Title: RHTO_07374 (30S ribosomal protein s13) in Rhodotorula toruloides

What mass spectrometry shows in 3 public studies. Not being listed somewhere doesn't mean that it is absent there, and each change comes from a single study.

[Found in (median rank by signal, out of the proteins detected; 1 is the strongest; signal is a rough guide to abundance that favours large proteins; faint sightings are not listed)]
- cultured cells | no. 960 of 2800 (3 studies, 440 to 1200)

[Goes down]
- xylose vs glucose as sole carbon source — Rhodotorula toruloides CBS 14 cells grown in batch bioreactor cultures under nitrogen limitation — 1.9x (n=3)
- 120 h stationary phase vs 48 h exponential phase — Rhodotorula toruloides cells grown on xylose in batch bioreactors — 1.9x (n=3)
- 168 h late stationary phase vs 48 h exponential phase — Rhodotorula toruloides cells grown on xylose in batch bioreactors — 2.1x (n=3)